# UDP-glycosyltransferase 76E4 (UGT76E4) in Arabidopsis thaliana

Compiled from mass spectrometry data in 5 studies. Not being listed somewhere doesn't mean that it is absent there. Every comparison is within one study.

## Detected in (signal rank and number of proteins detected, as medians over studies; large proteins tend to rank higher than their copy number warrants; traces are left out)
- root  #2400 of 7600 (3 studies, 2200 to 3600)

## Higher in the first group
- Arabidopsis thaliana plants; carbon starvation vs control with carbon, in atg5 knockout: quantified only in atg5 carbon starvation (n=4)

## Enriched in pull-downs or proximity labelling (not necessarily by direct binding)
- click-enriched newly synthesized proteins from Arabidopsis thaliana seedlings; AHA-labelled click enrichment vs no-AHA control: quantified only in AHA unstressed (n=4)